== Lipt1, Lipoyltransferase 1, Rattus norvegicus ==

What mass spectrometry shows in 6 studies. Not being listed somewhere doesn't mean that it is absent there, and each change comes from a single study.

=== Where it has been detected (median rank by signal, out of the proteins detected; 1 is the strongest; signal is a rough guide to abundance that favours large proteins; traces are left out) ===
• spinal cord	#2200 of 7100 (1 study)
• heart	#2300 of 6500 (2 studies, 1900 to 2700)
• frontal cortex	#2900 of 6700 (1 study)
• left ventricle	#3100 of 5400 (1 study)
• right ventricle	#3200 of 5300 (1 study)
• kidney tubules	#3400 of 5900 (1 study)
• right atrium	#3600 of 5700 (1 study)
• glomerulus	#3800 of 6200 (1 study)
• left atrium	#3900 of 5600 (1 study)